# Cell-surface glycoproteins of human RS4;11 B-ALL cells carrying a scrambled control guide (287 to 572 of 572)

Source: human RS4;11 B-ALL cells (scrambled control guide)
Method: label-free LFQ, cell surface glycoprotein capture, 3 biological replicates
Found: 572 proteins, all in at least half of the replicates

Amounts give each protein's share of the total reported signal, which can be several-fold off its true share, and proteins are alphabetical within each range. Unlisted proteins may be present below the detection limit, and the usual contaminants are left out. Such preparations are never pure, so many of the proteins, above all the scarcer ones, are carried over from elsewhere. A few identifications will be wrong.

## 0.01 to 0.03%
gene,description,known_location
ADCY6,Adenylate cyclase type 6,cell membrane and cell projection
ADCY9,Adenylate cyclase type 9,cell membrane
ALYREF,THO complex subunit 4,nucleus and cytoplasm
APMAP,Adipocyte plasma membrane-associated protein,membrane
ARF5,ADP-ribosylation factor 5,Golgi and cytoplasm
ATP1B1,Sodium/potassium-transporting ATPase subunit beta-1,cell membrane and apical cell membrane
BST2,Bone marrow stromal antigen 2,Golgi and cell membrane
BTN2A1,Butyrophilin subfamily 2 member A1,membrane
CALR,Calreticulin,endoplasmic reticulum and cytoplasm
CAPRIN1,Caprin-1,cytoplasm and cytoplasmic ribonucleoprotein granule
CCAR2,Cell cycle and apoptosis regulator protein 2,nucleus and cytoplasm
CCT3,T-complex protein 1 subunit gamma,cytoplasm
CCT5,T-complex protein 1 subunit epsilon,cytoplasm and cytoskeleton
CCT6A,T-complex protein 1 subunit zeta,cytoplasm
CCT7,T-complex protein 1 subunit eta,cytoplasm
CCT8,T-complex protein 1 subunit theta,cytoplasm and cytoskeleton
CD320,CD320 antigen,cell membrane
CD40,Tumor necrosis factor receptor superfamily member 5,cell membrane and secreted
CD70,CD70 antigen,cell membrane
CD79B,B-cell antigen receptor complex-associated protein beta chain,cell membrane
CD99L2,CD99 antigen-like protein 2,cell membrane and cell junction
CDK1/CDK2/CDK3,Cyclin-dependent kinase 1,nucleus and cytoplasm
CELSR2,Cadherin EGF LAG seven-pass G-type receptor 2,cell membrane
CFL1/CFL2,Cofilin-1,nucleus and cytoplasm
COX5B,"Cytochrome c oxidase subunit 5B, mitochondrial",mitochondrion
COX6A1,"Cytochrome c oxidase subunit 6A1, mitochondrial",mitochondrion
CTNNB1,Catenin beta-1,cytoplasm and nucleus
DDOST,Dolichyl-diphosphooligosaccharide--protein glycosyltransferase 48 kDa subunit,endoplasmic reticulum
DDX17,Probable ATP-dependent RNA helicase DDX17,nucleus and nucleolus
DDX39A/DDX39B,ATP-dependent RNA helicase DDX39A,nucleus and cytoplasm
DHX15,ATP-dependent RNA helicase DHX15,nucleus and nucleolus
DHX9,ATP-dependent RNA helicase A,nucleus and nucleoplasm
DSG2,Desmoglein-2,cell membrane and cell junction
ECE1,Endothelin-converting enzyme 1,cell membrane
EIF3C/EIF3CL,Eukaryotic translation initiation factor 3 subunit C,cytoplasm
ELAVL1,ELAV-like protein 1,cytoplasm and nucleus
ELFN2,Protein phosphatase 1 regulatory subunit 29,membrane
EPRS1,Bifunctional glutamate/proline--tRNA ligase,cytoplasm and cytosol
EVI2B,Protein EVI2B,membrane
FADS2,Acyl-CoA 6-desaturase,endoplasmic reticulum
FAM171A1,Protein FAM171A1,cell membrane
FAM171A2,Protein FAM171A2,membrane
FAM234A,Protein FAM234A,membrane
FAM3C,Protein FAM3C,secreted and cytoplasmic vesicle
FGFR1,Fibroblast growth factor receptor 1,cell membrane and nucleus
FUBP1,Far upstream element-binding protein 1,nucleus
FUS,RNA-binding protein FUS,nucleus
G3BP1,Ras GTPase-activating protein-binding protein 1,cytoplasm and cytosol
GNA13,Guanine nucleotide-binding protein subunit alpha-13,cell membrane and melanosome
GNB1,Guanine nucleotide-binding protein G(I)/G(S)/G(T) subunit beta-1,
GTF2I,General transcription factor II-I,cytoplasm and nucleus
H2BC21/H2BC3/H2BC17/…,Histone H2B type 2-E,nucleus and chromosome
HNRNPA0,Heterogeneous nuclear ribonucleoprotein A0,nucleus
HSPA6,Heat shock 70 kDa protein 6,
HSPH1,Heat shock protein 105 kDa,cytoplasm
ICAM1,Intercellular adhesion molecule 1,membrane
ICAM3,Intercellular adhesion molecule 3,membrane
ICOSLG,ICOS ligand,cell membrane
IDH2,"Isocitrate dehydrogenase [NADP], mitochondrial",mitochondrion
IGF2R,Cation-independent mannose-6-phosphate receptor,Golgi and endosome membrane
ILF2,Interleukin enhancer-binding factor 2,nucleus and nucleolus
ILF3,Interleukin enhancer-binding factor 3,nucleus and nucleolus
KHSRP,Far upstream element-binding protein 2,nucleus and cytoplasm
KPNA2,Importin subunit alpha-1,cytoplasm and nucleus
KPNB1,Importin subunit beta-1,cytoplasm and nucleus
L1CAM,Neural cell adhesion molecule L1,cell membrane and cell projection
LBR,Delta(14)-sterol reductase LBR,nucleus and endoplasmic reticulum
LDHA,L-lactate dehydrogenase A chain,cytoplasm
LDHB,L-lactate dehydrogenase B chain,cytoplasm and mitochondrion
LILRB4,Leukocyte immunoglobulin-like receptor subfamily B member 4,cell membrane
LMAN2,Vesicular integral-membrane protein VIP36,endoplasmic reticulum and Golgi
LRP6,Low-density lipoprotein receptor-related protein 6,cell membrane and endoplasmic reticulum
LRPPRC,"Leucine-rich PPR motif-containing protein, mitochondrial",mitochondrion and nucleus
LRRC8A,Volume-regulated anion channel subunit LRRC8A,cell membrane and lysosome
LRRC8D,Volume-regulated anion channel subunit LRRC8D,cell membrane and endoplasmic reticulum
LUC7L2,Putative RNA-binding protein Luc7-like 2,nucleus and nucleoplasm
M6PR,Cation-dependent mannose-6-phosphate receptor,lysosome
MARCKSL1,MARCKS-related protein,cytoplasm and cytoskeleton
MCM7,DNA replication licensing factor MCM7,nucleus and chromosome
MRC2,C-type mannose receptor 2,membrane
MSN,Moesin,cell membrane and cytoplasm
MTCH2,Mitochondrial carrier homolog 2,mitochondrion
MYL6,Myosin light polypeptide 6,
NAP1L1,Nucleosome assembly protein 1-like 1,nucleus and melanosome
NASP,Nuclear autoantigenic sperm protein,cytoplasm and nucleus
NAT10,RNA cytidine acetyltransferase,nucleus and nucleolus
NDUFA9,"NADH dehydrogenase [ubiquinone] 1 alpha subcomplex subunit 9, mitochondrial",mitochondrion
NEGR1,Neuronal growth regulator 1,cell membrane
NME2/NME2P1/NME1,Nucleoside diphosphate kinase B,cytoplasm and cell projection
NOMO1/NOMO3/NOMO2,BOS complex subunit NOMO1,endoplasmic reticulum
NOP56,Nucleolar protein 56,nucleus and nucleolus
NOP58,Nucleolar protein 58,nucleus and nucleolus
NOTCH2,Neurogenic locus notch homolog protein 2,cell membrane and nucleus
NUDC,Nuclear migration protein nudC,cytoplasm and cytoskeleton
NUMA1,Nuclear mitotic apparatus protein 1,nucleus and nucleoplasm
NUP210,Nuclear pore membrane glycoprotein 210,nucleus and nuclear pore complex
PCBP2/PCBP3,Poly(rC)-binding protein 2,nucleus and cytoplasm
PDIA6,Protein disulfide-isomerase A6,endoplasmic reticulum and cell membrane
PGAM5,"Serine/threonine-protein phosphatase PGAM5, mitochondrial",mitochondrion
PPP1CC/PPP1CA,Serine/threonine-protein phosphatase PP1-gamma catalytic subunit,cytoplasm and nucleus
PRNP,Major prion protein,cell membrane and Golgi
PSME2,Proteasome activator complex subunit 2,
PTGFRN,Prostaglandin F2 receptor negative regulator,endoplasmic reticulum and Golgi
PTPRK,Receptor-type tyrosine-protein phosphatase kappa,cell junction and adherens junction
PTPRS,Receptor-type tyrosine-protein phosphatase S,cell membrane and cell projection
RAB11A/RAB11B,Ras-related protein Rab-11A,cell membrane and endosome membrane
RAB1B/RAB1C,Ras-related protein Rab-1B,cytoplasm and membrane
RAB7A,Ras-related protein Rab-7a,cytoplasmic vesicle and phagosome membrane
RAC2,Ras-related C3 botulinum toxin substrate 2,cytoplasm
RBMX/RBMXL1,"RNA-binding motif protein, X chromosome",nucleus
RECK,Reversion-inducing cysteine-rich protein with Kazal motifs,cell membrane
RGMA,Repulsive guidance molecule A,cell membrane
ROR1,Inactive tyrosine-protein kinase transmembrane receptor ROR1,membrane and cell projection
RPL10A,Large ribosomal subunit protein uL1,cytoplasm
RPL12,Large ribosomal subunit protein uL11,cytoplasm
RPL22,Large ribosomal subunit protein eL22,cytoplasm
RPL31,Large ribosomal subunit protein eL31,cytoplasm
RPL34,Large ribosomal subunit protein eL34,cytoplasm and cytosol
RPL35,Large ribosomal subunit protein uL29,cytoplasm
RPL36A/RPL36AL,Large ribosomal subunit protein eL42,cytoplasm
RPL6,Large ribosomal subunit protein eL6,cytoplasm and cytosol
RPL8,Large ribosomal subunit protein uL2,cytoplasm
RPL9,Large ribosomal subunit protein uL6,cytoplasm
RPLP0P6/RPLP0,Putative ribosomal protein uL10-like,
RPS10,Small ribosomal subunit protein eS10,cytoplasm and nucleus
RPS12,Small ribosomal subunit protein eS12,cytoplasm and nucleus
RPS24,Small ribosomal subunit protein eS24,cytoplasm and nucleus
RPSA,Small ribosomal subunit protein uS2,cell membrane and cytoplasm
SEMA4C,Semaphorin-4C,postsynaptic density membrane and cytoplasmic vesicle
SERBP1,SERPINE1 mRNA-binding protein 1,cytoplasm and nucleus
SF3A1,Splicing factor 3A subunit 1,nucleus
SHMT2,"Serine hydroxymethyltransferase, mitochondrial",mitochondrion and cytoplasm
SLC23A2,Solute carrier family 23 member 2,cell membrane
SLC25A11,Mitochondrial 2-oxoglutarate/malate carrier protein,mitochondrion
SLC26A2,Sulfate transporter,cell membrane and apical cell membrane
SLC39A6,Zinc transporter ZIP6,cell membrane and cell projection
SLC7A3,Cationic amino acid transporter 3,cell membrane
SLC9A1,Sodium/hydrogen exchanger 1,cell membrane and basolateral cell membrane
SMARCA5,SWI/SNF-related matrix-associated actin-dependent regulator of chromatin subfamily A member 5,nucleus and chromosome
SNRPD2,Small nuclear ribonucleoprotein Sm D2,cytoplasm and cytosol
SNRPD3,Small nuclear ribonucleoprotein Sm D3,cytoplasm and cytosol
SPTAN1,"Spectrin alpha chain, non-erythrocytic 1",cytoplasm and cytoskeleton
SPTBN1,"Spectrin beta chain, non-erythrocytic 1",cytoplasm and cytoskeleton
SRSF3,Serine/arginine-rich splicing factor 3,nucleus and cytoplasm
SRSF7,Serine/arginine-rich splicing factor 7,nucleus and cytoplasm
STIP1,Stress-induced-phosphoprotein 1,cytoplasm and nucleus
STOML2,"Stomatin-like protein 2, mitochondrial",cell membrane and mitochondrion
STT3B,Dolichyl-diphosphooligosaccharide--protein glycosyltransferase subunit STT3B,endoplasmic reticulum
TARDBP,TAR DNA-binding protein 43,nucleus and cytoplasm
TCP1,T-complex protein 1 subunit alpha,cytoplasm and cytosol
TM9SF3,Transmembrane 9 superfamily member 3,membrane
TMEM132A,Transmembrane protein 132A,Golgi and endoplasmic reticulum
TMEM237,Transmembrane protein 237,membrane and cell projection
TMEM94,Transmembrane protein 94,endoplasmic reticulum
TMPO,"Lamina-associated polypeptide 2, isoforms beta/gamma",nucleus and cytoplasm
TUBB3,Tubulin beta-3 chain,cytoplasm and cytoskeleton
U2AF1,Splicing factor U2AF 35 kDa subunit,nucleus
UQCRC1,"Cytochrome b-c1 complex subunit 1, mitochondrial",mitochondrion
VARS1,Valine--tRNA ligase,
VDAC3,Non-selective voltage-gated ion channel VDAC3,mitochondrion and membrane
XRCC5,X-ray repair cross-complementing protein 5,nucleus and nucleolus
XRCC6,X-ray repair cross-complementing protein 6,nucleus and chromosome
YWHAQ,14-3-3 protein theta,cytoplasm

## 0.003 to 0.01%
gene_name,protein_name,known_location
ABCA1,Phospholipid-transporting ATPase ABCA1,cell membrane and endosome
ABCE1,ATP-binding cassette sub-family E member 1,cytoplasm and mitochondrion
ACADM,"Medium-chain specific acyl-CoA dehydrogenase, mitochondrial",mitochondrion
ADGRA3,Adhesion G protein-coupled receptor A3,membrane
AKAP12,A-kinase anchor protein 12,cytoplasm and cell cortex
ARHGEF2,Rho guanine nucleotide exchange factor 2,cytoplasm and cytoskeleton
ATP2B4,Plasma membrane calcium-transporting ATPase 4,cell membrane and cell projection
ATP7A,Copper-transporting ATPase 1,Golgi and cell membrane
BLK,Tyrosine-protein kinase Blk,cell membrane
CAPZA1/CAPZA2,F-actin-capping protein subunit alpha-1,cytoplasm and cytoskeleton
CD276,CD276 antigen,membrane
CDC42,Cell division control protein 42 homolog,cell membrane and cytoplasm
CEMIP2,Cell surface hyaluronidase CEMIP2,cell membrane
CHD4/CHD5,Chromodomain-helicase-DNA-binding protein 4,nucleus and cytoplasm
CLEC14A,C-type lectin domain family 14 member A,membrane
CNNM4,Metal transporter CNNM4,cell membrane
CYC1,"Cytochrome c1, heme protein, mitochondrial",mitochondrion
DCBLD2,"Discoidin, CUB and LCCL domain-containing protein 2",membrane
EBF1/EBF3,Transcription factor COE1,nucleus
EIF3A,Eukaryotic translation initiation factor 3 subunit A,cytoplasm
EIF4A3,Eukaryotic initiation factor 4A-III,nucleus and cytoplasm
EPB41L2,Band 4.1-like protein 2,cytoplasm and cytoskeleton
FEN1,Flap endonuclease 1,nucleus and nucleolus
GNAI3,Guanine nucleotide-binding protein G(i) subunit alpha-3,cytoplasm and cell membrane
GNB2/GNB4,Guanine nucleotide-binding protein G(I)/G(S)/G(T) subunit beta-2,cytoplasm and perinuclear region
GSTP1,Glutathione S-transferase P,cytoplasm and mitochondrion
HDAC2/HDAC1,Histone deacetylase 2,nucleus and cytoplasm
HLA-DPA1,"HLA class II histocompatibility antigen, DP alpha 1 chain",cell membrane and endoplasmic reticulum
HNRNPUL2,Heterogeneous nuclear ribonucleoprotein U-like protein 2,nucleus
HP1BP3,Heterochromatin protein 1-binding protein 3,nucleus and chromosome
HSP90AB2P,Putative heat shock protein HSP 90-beta 2,cytoplasm
IFI16,Gamma-interferon-inducible protein 16,nucleus and cytoplasm
IL3RA,Interleukin-3 receptor subunit alpha,cell membrane
IMPDH2,Inosine-5'-monophosphate dehydrogenase 2,cytoplasm and nucleus
IRAG2,"Inositol 1,4,5-triphosphate receptor associated 2",cytoplasm and endoplasmic reticulum
JAG2,Protein jagged-2,membrane
KIRREL1,Kin of IRRE-like protein 1,cell membrane
LCP1,Plastin-2,cytoplasm and cytoskeleton
LDLR,Low-density lipoprotein receptor,cell membrane and membrane
MFGE8,Lactadherin,membrane and secreted
NCSTN,Nicastrin,membrane and cytoplasmic vesicle membrane
NDUFA10,"NADH dehydrogenase [ubiquinone] 1 alpha subcomplex subunit 10, mitochondrial",mitochondrion
NIPSNAP1,Protein NipSnap homolog 1,mitochondrion
NNT,"NAD(P) transhydrogenase, mitochondrial",mitochondrion
NOLC1,Nucleolar and coiled-body phosphoprotein 1,nucleus and nucleolus
NUP93,Nuclear pore complex protein Nup93,nucleus and nuclear pore complex
PA2G4,Proliferation-associated protein 2G4,cytoplasm and nucleus
PDLIM1,PDZ and LIM domain protein 1,cytoplasm and cytoskeleton
PES1,Pescadillo homolog,nucleus and nucleolus
PGAM2/PGAM1,Phosphoglycerate mutase 2,
PGK1,Phosphoglycerate kinase 1,cytoplasm and cytosol
PLXNA1,Plexin-A1,cell membrane
PNN,Pinin,nucleus and cell junction
PRMT1,Protein arginine N-methyltransferase 1,nucleus and nucleoplasm
PRPF19,Pre-mRNA-processing factor 19,nucleus and nucleoplasm
PRPF40A,Pre-mRNA-processing factor 40 homolog A,nucleus
PRPF8,Pre-mRNA-processing-splicing factor 8,nucleus
PSMC2,26S proteasome regulatory subunit 7,cytoplasm
PSMD3,26S proteasome non-ATPase regulatory subunit 3,
PSME1,Proteasome activator complex subunit 1,
PTPN6,Tyrosine-protein phosphatase non-receptor type 6,cytoplasm and nucleus
PTPRJ,Receptor-type tyrosine-protein phosphatase eta,cell membrane and cell projection
PUF60,Poly(U)-binding-splicing factor PUF60,nucleus
PVR,Poliovirus receptor,cell membrane and secreted
RAB10,Ras-related protein Rab-10,cytoplasmic vesicle membrane and Golgi
RAB14,Ras-related protein Rab-14,recycling endosome and early endosome membrane
RBM14,RNA-binding protein 14,nucleus and nucleolus
RCC2,Protein RCC2,nucleus and nucleolus
RFTN1,Raftlin,cell membrane and cytoplasm
RPL36,Large ribosomal subunit protein eL36,cytoplasm and cytosol
RPLP1,Large ribosomal subunit protein P1,
RPN2,Dolichyl-diphosphooligosaccharide--protein glycosyltransferase subunit 2,endoplasmic reticulum
RPS15,Small ribosomal subunit protein uS19,cytoplasm
RPS17,Small ribosomal subunit protein eS17,cytoplasm and nucleus
RUVBL1,RuvB-like 1,nucleus and nucleoplasm
RUVBL2,RuvB-like 2,nucleus and nucleoplasm
S100A8,Protein S100-A8,secreted and cytoplasm
S100A9,Protein S100-A9,secreted and cytoplasm
SEC61A1,Protein transport protein Sec61 subunit alpha isoform 1,endoplasmic reticulum
SERPINH1,Serpin H1,endoplasmic reticulum
SF3B2,Splicing factor 3B subunit 2,nucleus
SLC12A7,Solute carrier family 12 member 7,cell membrane
SLC26A6,Solute carrier family 26 member 6,cell membrane and apical cell membrane
SLC8A1,Sodium/calcium exchanger 1,cell membrane
SMAGP,Small cell adhesion glycoprotein,cell membrane and cytoplasmic vesicle membrane
SNRPE,Small nuclear ribonucleoprotein E,cytoplasm and cytosol
SRRM2,Serine/arginine repetitive matrix protein 2,nucleus
STT3A,Dolichyl-diphosphooligosaccharide--protein glycosyltransferase subunit STT3A,endoplasmic reticulum
SYNCRIP,Heterogeneous nuclear ribonucleoprotein Q,cytoplasm and microsome
TAGLN2,Transgelin-2,
TLN1,Talin-1,cell projection and ruffle membrane
TMED10,Transmembrane emp24 domain-containing protein 10,endoplasmic reticulum and Golgi
TMED9,Transmembrane emp24 domain-containing protein 9,endoplasmic reticulum and Golgi
TOP1,DNA topoisomerase 1,nucleus and nucleolus
TOP2A,DNA topoisomerase 2-alpha,cytoplasm and nucleus
TRPV2,Transient receptor potential cation channel subfamily V member 2,cell membrane and cytoplasm
VDAC1,Non-selective voltage-gated ion channel VDAC1,mitochondrion and cell membrane
YBX1,Y-box-binding protein 1,cytoplasm and nucleus
YWHAE,14-3-3 protein epsilon,nucleus and cytoplasm
YWHAG,14-3-3 protein gamma,cytoplasm and cytosol
ZC3HAV1,Zinc finger CCCH-type antiviral protein 1,cytoplasm and nucleus
ZNF326,DBIRD complex subunit ZNF326,nucleus

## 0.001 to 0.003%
gene_name,protein,known_location
ADAM15,Disintegrin and metalloproteinase domain-containing protein 15,endomembrane system and cell junction
BTK,Tyrosine-protein kinase BTK,cytoplasm and cell membrane
CKAP4,Cytoskeleton-associated protein 4,endoplasmic reticulum and cell membrane
DNTT,DNA nucleotidylexotransferase,nucleus
DYNC1H1,Cytoplasmic dynein 1 heavy chain 1,cytoplasm and cytoskeleton
EIF3B,Eukaryotic translation initiation factor 3 subunit B,cytoplasm and stress granule
EMC1,ER membrane protein complex subunit 1,endoplasmic reticulum
FARSA,Phenylalanine--tRNA ligase alpha subunit,cytoplasm
GPC2,Glypican-2,cell membrane and secreted
HCFC1,Host cell factor 1,cytoplasm and nucleus
HNRNPUL1,Heterogeneous nuclear ribonucleoprotein U-like protein 1,nucleus
HYOU1,Hypoxia up-regulated protein 1,endoplasmic reticulum
IARS1,"Isoleucine--tRNA ligase, cytoplasmic",cytoplasm and cytosol
LRIG1,Leucine-rich repeats and immunoglobulin-like domains protein 1,cell membrane
MCM6,DNA replication licensing factor MCM6,nucleus and chromosome
MYO18A,Unconventional myosin-XVIIIa,Golgi and cytoplasm
RPL30,Large ribosomal subunit protein eL30,cytoplasm
SF3B3,Splicing factor 3B subunit 3,nucleus
SNRNP200,U5 small nuclear ribonucleoprotein 200 kDa helicase,nucleus
TUBB4A,Tubulin beta-4A chain,cytoplasm and cytoskeleton
WNT16,Protein Wnt-16,secreted and extracellular space